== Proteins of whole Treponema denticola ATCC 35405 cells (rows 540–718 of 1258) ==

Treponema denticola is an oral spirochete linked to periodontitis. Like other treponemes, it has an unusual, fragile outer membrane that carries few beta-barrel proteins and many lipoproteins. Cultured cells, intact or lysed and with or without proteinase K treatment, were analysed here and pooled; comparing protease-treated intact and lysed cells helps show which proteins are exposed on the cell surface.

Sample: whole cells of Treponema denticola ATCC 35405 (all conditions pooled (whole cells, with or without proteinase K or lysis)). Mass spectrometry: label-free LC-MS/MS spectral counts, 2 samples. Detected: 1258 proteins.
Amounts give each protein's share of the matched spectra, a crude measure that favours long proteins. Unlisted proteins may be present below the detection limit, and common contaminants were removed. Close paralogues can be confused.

- dTDP-glucose 4,6-dehydratase (rfbB) [Q73MR6]: 0.057%
- SPFH domain-containing protein (TDE_2485) [Q73JS5]: 0.057%
- Flagellar biosynthesis protein FlhF (flhF) [Q3V8B4]: 0.057%
- ABC transporter, ATP-binding protein, HlyB family (TDE_0185) [Q73RA6]: 0.057%
- Lipoprotein, putative (TDE_1110) [Q73NP2]: 0.057%
- Antigen, putative (TDE_2068) [Q73KZ9]: 0.053%
- Aminotransferase, DegT/DnrJ/EryC1/StrS family (TDE_1590) [Q73MB9]: 0.053%
- Pallilysin beta barrel domain-containing protein (TDE_0840) [Q73PF9]: 0.053%
- Conserved domain protein (TDE_0121) [Q73RG7]: 0.053%
- Capsular polysaccharide biosynthesis protein (TDE_0714) [Q73PT2]: 0.053%
- Galactoside ABC transporter, permease protein, putative (TDE_2215) [Q73KK3]: 0.053%
- Type I restriction enzyme endonuclease subunit (hsdR-1) [Q73QS7]: 0.053%
- Glycosyl transferase, group 1 family protein (TDE_2034) [Q73L31]: 0.053%
- UPF0033 domain-containing protein (TDE_2466) [Q73JR8]: 0.053%
- PBS lyase HEAT-like repeat domain protein (TDE_0437) [Q73QK6]: 0.053%
- Uncharacterized protein (TDE_0160) [Q73RD0]: 0.053%
- Membrane protein, putative (TDE_0469) [Q73QH4]: 0.053%
- Adenylate/guanylate cyclase catalytic domain protein (TDE_0932) [Q73P67]: 0.053%
- phosphoserine phosphatase (TDE_1977) [Q73L88]: 0.053%
- Uncharacterized protein (TDE_0890) [Q73PA9]: 0.053%
- ParA family ATPase (TDE_0607) [Q73Q37]: 0.053%
- Sporulation related repeat protein (TDE_1639) [Q73M70]: 0.053%
- SH3b domain-containing protein (TDE_0409) [Q73QN4]: 0.053%
- Citrate lyase acyl carrier protein (citD) [Q73M76]: 0.053%
- Small ribosomal subunit protein uS11 (rpsK) [Q73PK9]: 0.053%
- Lipoprotein, putative (TDE_2185) [Q73KN2]: 0.053%
- Beta-1,4-galactosyltransferase, putative (TDE_1430) [Q73MS7]: 0.053%
- Methyl-accepting chemotaxis protein (TDE_0181) [Q73RB0]: 0.053%
- Purine-binding chemotaxis protein (cheW-2) [Q73MC0]: 0.053%
- Selenocysteine-specific translation elongation factor (selB) [Q73LA2]: 0.053%
- Uncharacterized protein (TDE_0467) [Q73QH6]: 0.053%
- Chaperone protein DnaJ (dnaJ) [Q73Q15]: 0.053%
- TrkA domain protein (TDE_0313) [Q73QY0]: 0.053%
- Putative auto-transporter adhesin head GIN domain-containing protein (TDE_0902) [Q73P97]: 0.053%
- Rhodanese-like domain protein (TDE_2591) [Q73K26]: 0.053%
- Uncharacterized protein (TDE_0994) [Q73P06]: 0.053%
- TPR domain protein (TDE_1220) [Q73ND5]: 0.053%
- Cobalt chelatase (cbiK) [Q73JB9]: 0.053%
- Trypsin domain/PDZ domain protein (TDE_1343) [Q73N13]: 0.053%
- Protein HflK (TDE_1332) [Q73N24]: 0.049%
- Flagellar motor switch protein FliN (fliY) [F7ITY1]: 0.049%
- Iron-sulfur cluster carrier protein (TDE_2518) [Q73JW9]: 0.049%
- Lipoprotein, putative (TDE_2350) [Q73K72]: 0.049%
- Flagellar protein FlbB (TDE_1334) [Q73N22]: 0.049%
- Flavin-dependent thymidylate synthase (thyX) [Q73QY2]: 0.049%
- Oligopeptide/dipeptide ABC transporter, permease protein (TDE_1070) [F7ITG6]: 0.049%
- Sulfatase-modifying factor enzyme-like domain-containing protein (TDE_2269) [Q73KE9]: 0.049%
- Surface antigen, putative (TDE_1636) [Q73M73]: 0.049%
- Integral membrane protein, YeeE/YedE family (TDE_0151) [Q73RD8]: 0.049%
- Acetyl-coenzyme A carboxylase carboxyl transferase subunit alpha (accA) [Q73Q55]: 0.049%
- Cell division protein FtsA (ftsA) [Q73NF0]: 0.049%
- OsmC family protein (TDE_1727) [Q73LY5]: 0.049%
- Sec translocon accessory complex subunit YajC (yajC) [Q73PW3]: 0.049%
- Large ribosomal subunit protein bL21 (rplU) [Q73LW1]: 0.049%
- Conserved domain protein (TDE_0098) [Q73RJ0]: 0.049%
- Phosphohexose mutase family protein (TDE_0864) [Q73PD5]: 0.049%
- ABC transporter, ATP-binding/permease protein (TDE_2781) [Q73IZ6]: 0.049%
- Glycosyl hydrolase, family 1 (TDE_1882) [Q73LI1]: 0.049%
- CarB family protein (TDE_2209) [Q73KK9]: 0.049%
- Lipoprotein, putative (TDE_0015) [Q73RS0]: 0.049%
- OmpA family protein (TDE_2148) [Q73KR9]: 0.049%
- Lipoprotein (TDE_0730) [Q73PR6]: 0.049%
- HD domain-containing protein (TDE_1299) [Q73N57]: 0.049%
- TIGR00266 family protein (TDE_0845) [Q73PF4]: 0.049%
- HEAT repeat domain-containing protein (TDE_1319) [Q73N37]: 0.049%
- Metallo-beta-lactamase family protein (TDE_1444) [Q73MR4]: 0.049%
- Uncharacterized protein TP-0789 domain-containing protein (TDE_1849) [Q73LL3]: 0.049%
- Uncharacterized protein (TDE_1848) [Q73LL4]: 0.049%
- Signal peptidase I (TDE_2219) [Q73KJ9]: 0.049%
- Lipoprotein, putative (TDE_2147) [Q73KS0]: 0.049%
- Flagellar biosynthesis protein FlhA (flhA) [Q73RN3]: 0.049%
- Transcriptional coactivator p15 (PC4) C-terminal domain-containing protein (TDE_2571) [Q73K20]: 0.049%
- Carbon starvation protein CstA, putative (TDE_0012) [Q73RS3]: 0.049%
- Zinc metalloprotease (TDE_2341) [Q73K79]: 0.049%
- ABC transporter, permease protein, putative (TDE_1850) [Q73LL2]: 0.049%
- Uncharacterized protein (TDE_2611) [Q73JG4]: 0.049%
- Lipoprotein (TDE_0753) [Q73PP4]: 0.049%
- PTS system, IIA component (TDE_0062) [Q73RM6]: 0.049%
- Thiamine ABC transporter, thiamine-binding protein (TDE_0143) [Q73RE6]: 0.045%
- Iron compound ABC transporter, periplasmic iron compound-binding protein, putative (TDE_2356) [Q73K66]: 0.045%
- Alcohol dehydrogenase, iron-containing (TDE_0051) [Q73RN4]: 0.045%
- IPT/TIG domain-containing protein (TDE_1984) [Q73L81]: 0.045%
- AAA+ ATPase domain-containing protein (TDE_0582) [Q73Q62]: 0.045%
- DNA polymerase I (polA) [Q73M72]: 0.045%
- L-lactate dehydrogenase (ldh) [P62056]: 0.045%
- DHH superfamily protein (TDE_2122) [Q73KU5]: 0.045%
- Conserved domain protein (TDE_1862) [Q73LK0]: 0.045%
- Uncharacterized protein (TDE_1585) [Q73MC4]: 0.045%
- Lipoprotein (TDE_2104) [Q73KW3]: 0.045%
- Protein translocase subunit SecY (secY) [Q73PL2]: 0.045%
- Peptidase, M48 family (TDE_0410) [Q73QN3]: 0.045%
- Sulfatase-modifying factor enzyme-like domain-containing protein (TDE_0945) [Q73P54]: 0.045%
- Uncharacterized protein (TDE_2392) [Q73JM5]: 0.045%
- Precorrin-4 C11-methyltransferase (cobM) [Q73Q30]: 0.045%
- Peroxiredoxin (TDE_0011) [Q73RS4]: 0.045%
- Transposase (putative) YhgA-like domain-containing protein (TDE_1938) [Q73LC7]: 0.045%
- Uridine phosphorylase (deoD) [Q73QI0]: 0.045%
- UPF0339 protein TDE_0826 (TDE_0826) [Q73PH3]: 0.045%
- Nudix hydrolase domain-containing protein (TDE_1956) [Q73LA9]: 0.045%
- ABC transporter, ATP-binding/permease protein (TDE_0691) [Q73PV5]: 0.045%
- FlgD/Vpr Ig-like domain-containing protein (TDE_0162) [Q73RC8]: 0.045%
- TPR domain protein (TDE_1264) [Q73N91]: 0.045%
- Phosphoribosylformylglycinamidine synthase subunit PurQ (purQ) [Q73MV2]: 0.045%
- site-specific DNA-methyltransferase (adenine-specific) (hsdM-1) [Q73QS4]: 0.045%
- Right handed beta helix domain-containing protein (TDE_2313) [Q73KA6]: 0.045%
- Flagellar hook-associated protein 2 (fliD) [Q73MN6]: 0.045%
- Methyl-accepting chemotaxis protein (TDE_0178) [Q73RB3]: 0.045%
- Glutamine-dependent NAD(+) synthetase (TDE_1400) [Q73MV7]: 0.045%
- Amino acid ABC transporter, amino acid-binding protein, putative (TDE_2092) [Q73KX5]: 0.045%
- Hydrolase, TatD family (TDE_2730) [Q73J46]: 0.045%
- Methyl-accepting chemotaxis protein (TDE_0072) [Q73RL6]: 0.045%
- Membrane protein, putative (TDE_2706) [Q73J70]: 0.045%
- Uncharacterized protein (TDE_0688) [Q73PV8]: 0.045%
- TPR domain protein (TDE_2116) [Q73KV1]: 0.041%
- Outer membrane protein beta-barrel domain-containing protein (TDE_2308) [Q73KB1]: 0.041%
- Tryptophan--tRNA ligase (TDE_1588) [Q73MC1]: 0.041%
- Uncharacterized protein (TDE_0605) [Q73Q39]: 0.041%
- Uncharacterized protein (TDE_0022) [Q73RR3]: 0.041%
- tRNA N6-adenosine threonylcarbamoyltransferase (tsaD) [Q73JV7]: 0.041%
- DUF2764 family protein (TDE_1380) [Q73MX6]: 0.041%
- Transglutaminase-like domain protein (TDE_0089) [Q73RJ9]: 0.041%
- Glycosyl hydrolase, family 57 (TDE_1395) [Q73MW1]: 0.041%
- ParB family protein (TDE_0606) [Q73Q38]: 0.041%
- Conserved domain protein (TDE_2182) [Q73KN5]: 0.041%
- BrnA antitoxin family protein (TDE_1634) [Q73M75]: 0.041%
- HTH HARE-type domain-containing protein (TDE_1623) [Q73M86]: 0.041%
- DNA-binding response regulator (TDE_0855) [Q73PE4]: 0.041%
- DUF4097 domain-containing protein (TDE_1859) [Q73LK3]: 0.041%
- DUF2147 domain-containing protein (TDE_1857) [Q73LK5]: 0.041%
- Peptidase M23 domain-containing protein (TDE_1929) [Q73LD6]: 0.041%
- Ankyrin repeat protein (TDE_0502) [Q73QE1]: 0.041%
- V-type ATPase, D subunit (atpD) [Q73M30]: 0.041%
- HNH nuclease domain-containing protein (TDE_0228) [Q73R63]: 0.041%
- Small ribosomal subunit protein bS6 (rpsF) [Q73M32]: 0.041%
- Calcineurin-like phosphoesterase domain-containing protein (TDE_1124) [Q73NM8]: 0.041%
- Membrane protein, putative (TDE_1505) [Q73MK3]: 0.041%
- Large ribosomal subunit protein bL27 (rpmA) [Q73LW3]: 0.041%
- DUF306 domain-containing protein (TDE_0649) [Q73PZ5]: 0.041%
- Peptidase, U32 family (TDE_0071) [Q73RL7]: 0.041%
- Trk system potassium uptake protein TrkA (trkA) [Q73RK1]: 0.041%
- Small ribosomal subunit protein uS13 (rpsM) [Q73PL0]: 0.041%
- tRNA uridine 5-carboxymethylaminomethyl modification enzyme MnmG (mnmG) [Q73PH1]: 0.041%
- TPR domain protein (TDE_1286) [Q73N69]: 0.041%
- Acetyl-coenzyme A carboxylase carboxyl transferase subunit beta (accD) [Q73Q54]: 0.041%
- Galactokinase (galK) [Q73KK6]: 0.041%
- Phosphoribosyl transferase domain protein (TDE_1612) [Q73M97]: 0.041%
- Lipoprotein, putative (TDE_1185) [Q73NG7]: 0.041%
- Glycerophosphoryl diester phosphodiesterase family protein (TDE_0957) [Q73P42]: 0.041%
- UDP-N-acetylmuramoylalanine--D-glutamate ligase (murD) [Q73QS3]: 0.041%
- ABC transporter, ATP-binding protein, putative (TDE_1516) [Q73MJ2]: 0.041%
- OsmC family protein (TDE_1270) [Q73N85]: 0.041%
- Sigma factor regulatory protein, putative (TDE_1123) [Q73NM9]: 0.037%
- ABC transporter, ATP-binding protein (TDE_1403) [Q73MV4]: 0.037%
- Methyl-accepting chemotaxis protein (TDE_0640) [Q73Q04]: 0.037%
- Oligopeptide/dipeptide ABC transporter, ATP-binding protein (TDE_1271) [Q73N84]: 0.037%
- 4Fe-4S ferredoxin-type domain-containing protein (TDE_1390) [Q73MW6]: 0.037%
- Rhodanese-like domain protein (TDE_0839) [Q73PG0]: 0.037%
- Cyclic nucleotide-binding protein (TDE_0067) [Q73RM1]: 0.037%
- DNA repair protein RadA (radA) [Q73JX0]: 0.037%
- Uncharacterized protein (TDE_0938) [Q73P61]: 0.037%
- Uncharacterized protein (TDE_0443) [Q73QK0]: 0.037%
- Sodium/glutamate symporter (TDE_0361) [Q73QT2]: 0.037%
- Biotin carboxyl carrier protein of acetyl-CoA carboxylase (accB) [Q73Q52]: 0.037%
- TIR domain-containing protein (TDE_1618) [Q73M91]: 0.037%
- Diguanylate cyclase A (dgcA) [Q73RG3]: 0.037%
- phosphoglycolate phosphatase (TDE_2716) [Q73J60]: 0.037%
- Adenylate/guanylate cyclase catalytic domain protein (TDE_0154) [Q73RD5]: 0.037%
- Uncharacterized protein (TDE_2545) [Q73JZ4]: 0.037%
- TPR domain protein (TDE_1206) [Q73NE7]: 0.037%
- Cyclic di-GMP binding protein TDE_0214 (TDE_0214) [Q73R77]: 0.037%
- Surface antigen, putative (TDE_0206) [Q73R85]: 0.037%
- FtsK/SpoIIIE family protein (TDE_0173) [Q73RB8]: 0.037%
- Polysaccharide deacetylase family protein (TDE_2434) [Q73JI4]: 0.037%
- adenosylhomocysteine nucleosidase (TDE_0105) [Q73RI3]: 0.037%
- TPR domain protein (TDE_1342) [Q73N14]: 0.037%
- Lipoprotein, putative (TDE_0421) [Q73QM2]: 0.037%
- cysteine-S-conjugate beta-lyase (TDE_2410) [Q73JK8]: 0.037%
- Glycerol-3-phosphate dehydrogenase [NAD(P)+] (gpsA) [P61748]: 0.037%
- Pyrophosphate--fructose 6-phosphate 1-phosphotransferase (pfp) [Q73MF8]: 0.037%